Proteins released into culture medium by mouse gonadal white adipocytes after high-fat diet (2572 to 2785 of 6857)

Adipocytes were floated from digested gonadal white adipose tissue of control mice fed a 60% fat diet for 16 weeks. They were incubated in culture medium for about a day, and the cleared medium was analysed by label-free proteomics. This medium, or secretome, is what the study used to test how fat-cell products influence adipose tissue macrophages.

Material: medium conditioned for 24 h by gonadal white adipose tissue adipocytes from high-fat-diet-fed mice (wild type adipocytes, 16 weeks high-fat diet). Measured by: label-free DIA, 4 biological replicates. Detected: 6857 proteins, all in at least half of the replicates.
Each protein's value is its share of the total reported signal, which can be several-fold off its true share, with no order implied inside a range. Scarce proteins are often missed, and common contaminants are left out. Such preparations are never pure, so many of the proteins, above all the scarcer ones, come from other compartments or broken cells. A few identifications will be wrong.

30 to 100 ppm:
• Acap2: known location: endosome membrane and cell membrane
• Agfg1: known location: nucleus and cytoplasmic vesicle
• Akap11
• Alg5: known location: endoplasmic reticulum
• Aqp7: known location: cell membrane and cytoplasmic vesicle membrane
• Bst2: known location: Golgi and cell membrane
• Btd: known location: secreted and extracellular space
• C5ar1: known location: cell membrane and cytoplasmic vesicle
• Ccl6: known location: secreted
• Cd300ld3: known location: cell membrane and early endosome
• Cluh: known location: cytoplasm and cytoplasmic granule
• Cyp17a1
• Dis3l2: known location: cytoplasm and p-body
• Dynlt3: known location: nucleus and cytoplasm
• Eif4a2
• Entpd5: known location: endoplasmic reticulum and secreted
• Ephb2: known location: cell membrane and cell projection
• Fam234a: known location: membrane
• Fcho2: known location: membrane and clathrin-coated pit
• Fhit: known location: cytoplasm and nucleus
• Fhl3: known location: nucleus and cytoplasm
• Gabarapl1: known location: cytoplasmic vesicle and autophagosome
• Gng10: known location: cell membrane
• Gspt1
• Gstm4: known location: cytoplasm
• Hmgcl: known location: mitochondrion and peroxisome
• Hmgcs2: known location: mitochondrion
• Hycc1: known location: cytoplasm and cytosol
• Ifi35: known location: cytoplasm and nucleus
• Inpp1
• Itga1: known location: membrane
• Jph4: known location: cell membrane and endoplasmic reticulum
• Klc1: known location: cell projection and growth cone
• Larp7: known location: nucleus and nucleoplasm
• Lhfpl2: known location: membrane
• Lman2l: known location: endoplasmic reticulum and Golgi
• Lrpprc: known location: mitochondrion and nucleus
• Mad2l1: known location: nucleus and chromosome
• Man2c1: known location: cytoplasm
• Mavs: known location: mitochondrion and peroxisome
• Mcfd2: known location: endoplasmic reticulum and Golgi
• Mtnd4: known location: mitochondrion
• Myo6: known location: Golgi and nucleus
• Ncbp1: known location: nucleus and cytoplasm
• Ncln: known location: endoplasmic reticulum
• Ndufb4: known location: mitochondrion
• Necap1: known location: cytoplasmic vesicle and clathrin-coated vesicle membrane
• Nudcd2: known location: chromosome and centromere
• Ormdl2: known location: endoplasmic reticulum
• Pip4k2a: known location: cell membrane and nucleus
• Pnpla2: known location: lipid droplet and cell membrane
• Polr2f: known location: nucleus and nucleolus
• Ppie: known location: nucleus
• Ppp1r9b: known location: cytoplasm and cytoskeleton
• Prpsap2
• Pvalb
• Rab32: known location: mitochondrion and cytoplasmic vesicle
• Raver1: known location: nucleus and cytoplasm
• Rnf181
• Serinc1: known location: endoplasmic reticulum
• Serinc3: known location: cell membrane and Golgi
• Sf3b4: known location: nucleus
• Sfxn3: known location: mitochondrion
• Sil1: known location: endoplasmic reticulum
• Slc27a4: known location: endoplasmic reticulum
• Slc30a9: known location: mitochondrion and nucleus
• Snap29: known location: cytoplasm and Golgi
• Snapin: known location: membrane and cytoplasm
• Snx27: known location: early endosome membrane and cytoplasm
• Srp68: known location: cytoplasm and nucleus
• Srprb: known location: endoplasmic reticulum
• Thnsl2
• Tnfaip8l2: known location: cytoplasm and nucleus
• Tpm2: known location: cytoplasm and cytoskeleton
• Tpsb2: known location: secreted
• Trappc6b: known location: Golgi and endoplasmic reticulum
• Trim28: known location: nucleus
• Uba5: known location: cytoplasm and nucleus
• Usp39: known location: nucleus
• Vps4b: known location: late endosome membrane
• Washc4: known location: early endosome
• Wdr45b: known location: preautophagosomal structure and lysosome
• Xrn2: known location: nucleus and nucleolus
• Zc2hc1a
• Zfr: known location: nucleus and cytoplasm
• Zgrf1: known location: nucleus

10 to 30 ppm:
• Abce1: known location: cytoplasm and mitochondrion
• Acox3: known location: peroxisome
• Add3: known location: cytoplasm and cytoskeleton
• Agl
• Aldh1a2: known location: cytoplasm
• Alg13: known location: endoplasmic reticulum
• Aloxe3: known location: cytoplasm
• Arhgap18: known location: cytoplasm
• Atrnl1: known location: cell membrane
• B4galt1: known location: Golgi and cell membrane
• Bche: known location: secreted
• Brcc3: known location: nucleus and cytoplasm
• Ccdc88a: known location: cell membrane and cytoplasm
• Ccl7: known location: secreted
• Cd48: known location: cell membrane and membrane raft
• Cd84: known location: cell membrane
• Cdh5: known location: cell junction and adherens junction
• Cep162: known location: cytoplasm and cytoskeleton
• Cherp: known location: cytoplasm and perinuclear region
• Chmp1a: known location: cytoplasm and endosome membrane
• Chmp1b1: known location: cytoplasm and cytosol
• Chmp2a: known location: late endosome membrane and cytoplasm
• Chmp3: known location: cytoplasm and cytosol
• Clip1: known location: cytoplasm and cytoskeleton
• Cnbp: known location: nucleus and cytoplasm
• Cobll1
• Commd6: known location: nucleus and cytoplasm
• Commd8: known location: cytoplasm and nucleus
• Cops7b: known location: cytoplasm and nucleus
• Cox7a2l: known location: mitochondrion
• Crlf3: known location: cytoplasm
• Dnaja3: known location: mitochondrion and cytoplasm
• Dnajc8: known location: nucleus
• Dusp22: known location: cytoplasm
• Ehbp1l1: known location: endosome and recycling endosome
• Fahd1: known location: mitochondrion and cytoplasm
• FAM120A: known location: cytoplasm and cell membrane
• Fam187b: known location: membrane
• Flii: known location: nucleus and cytoplasm
• Gatd1: known location: secreted and early endosome
• Gcfc2: known location: nucleus and nucleoplasm
• Gemin5: known location: nucleus and nucleoplasm
• Gfpt1
• Ggh: known location: secreted and extracellular space
• Gk: known location: mitochondrion and nucleus
• Gmfg
• Gng11: known location: cell membrane
• Hao2: known location: peroxisome
• Hs1bp3
• Il16: known location: secreted and cytoplasm
• Inppl1: known location: cytoplasm and cytosol
• Isca2: known location: mitochondrion
• Itfg1: known location: secreted and membrane
• Jpt1: known location: nucleus and cytoplasm
• Ldlr: known location: cell membrane and membrane
• Lpxn: known location: cytoplasm and cell junction
• Mrps15: known location: mitochondrion
• Mrps27: known location: cytoplasm and mitochondrion
• Mt2
• Mtmr9: known location: cytoplasm and cell projection
• Ndufa7: known location: mitochondrion
• Nfkb1: known location: cytoplasm and nucleus
• Nherf2: known location: endomembrane system and nucleus
• Nisch: known location: cell membrane and cytoplasm
• Nlrp12: known location: cytoplasm
• Nolc1: known location: nucleus and nucleolus
• Nudcd1: known location: cytoplasm and nucleus
• Odr4: known location: membrane
• Parp9: known location: cytoplasm and cytosol
• Pcbd2
• Pdap1
• Pdxdc1
• Pigs: known location: endoplasmic reticulum
• Pik3r1
• Pithd1: known location: cytoplasm
• Pitpnc1: known location: cytoplasm and nucleus
• Pla2g4a: known location: cytoplasm and Golgi
• Pmpca: known location: mitochondrion
• Polr2e: known location: nucleus and nucleolus
• Ppfibp1: known location: cytoplasm and cell cortex
• Ppih: known location: nucleus and cytoplasm
• Ppp1r12c: known location: cytoplasm and cytoskeleton
• Prune1: known location: cytoplasm and nucleus
• Ptpra: known location: cell membrane and cell junction
• Pwp2: known location: nucleus and nucleolus
• Rab3gap1: known location: cytoplasm and endoplasmic reticulum
• Raly: known location: nucleus
• Rbbp6
• Rigi: known location: cytoplasm and cell projection
• Sardh: known location: mitochondrion
• Sbf1: known location: cytoplasm and perinuclear region
• Scfd2
• Scyl2: known location: cytoplasmic vesicle and clathrin-coated vesicle
• Setdb1: known location: nucleus and chromosome
• Sh3glb2: known location: cytoplasm
• Slamf7: known location: membrane
• Snx8: known location: early endosome membrane
• Sparcl1: known location: secreted and extracellular space
• Spon1: known location: secreted and extracellular space
• Sqor: known location: mitochondrion
• Sra1: known location: nucleus and cytoplasm
• Srek1: known location: nucleus
• Steap3: known location: endosome membrane
• Strbp: known location: cytoplasm and cytoskeleton
• Sumf2: known location: endoplasmic reticulum
• Supt16h: known location: nucleus and chromosome
• Svep1: known location: secreted and nucleus
• Syne1: known location: nucleus and cytoplasm
• Syngr1: known location: cytoplasmic vesicle and secretory vesicle
• Tatdn1: known location: nucleus
• Tbc1d13: known location: membrane and cytoplasm
• Tbc1d15: known location: cytoplasm
• Tmem119: known location: cell membrane and cytoplasm
• Tmem160: known location: mitochondrion
• Tmem245: known location: membrane
• Tmlhe: known location: mitochondrion
• Tmx4: known location: nucleus and endoplasmic reticulum
• Tnks1bp1: known location: nucleus and cytoplasm
• Tns3: known location: cell junction and focal adhesion
• Tomm5: known location: mitochondrion
• Trim65: known location: cytoplasm
• Tshr: known location: cell membrane and basolateral cell membrane
• Ttll12: known location: cytoplasm and midbody
• Uba6
• Ubr2: known location: nucleus and chromosome
• Vps39: known location: cytoplasm and lysosome
• Yipf3: known location: cell membrane and Golgi
• Zpr1: known location: nucleus and cytoplasm